Phosphatidylethanolamine species in the cerebrum of female non-transgenic mice

Cerebrum from female non-transgenic control mice fed a purified control diet was freeze-dried and analysed by direct-infusion shotgun lipidomics in negative ion mode. This mode targets phosphatidylethanolamines and ceramides. These mice are the reference animals for the 5xFAD amyloid model.

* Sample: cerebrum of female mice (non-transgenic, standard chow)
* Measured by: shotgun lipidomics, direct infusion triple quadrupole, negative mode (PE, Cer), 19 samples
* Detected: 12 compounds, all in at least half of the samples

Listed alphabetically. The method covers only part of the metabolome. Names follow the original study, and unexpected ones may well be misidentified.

* PE 16:0_18:1
* PE 16:0_22:6
* PE 18:1_22:6
* PE P-16:0/20:4
* PE P-18:0/22:5
* PE P-18:0/22:6
* PE P-18:1/16:0
* PE P-18:1/18:1
* PE P-18:1/20:0
* PE P-18:1/20:4
* PE P-18:1/22:6
* PE P-20:1/18:1

Most of the species detected are plasmalogens, which carry a vinyl-ether chain and are rich in brain membranes and myelin. Many of them pair this chain with docosahexaenoic or arachidonic acid.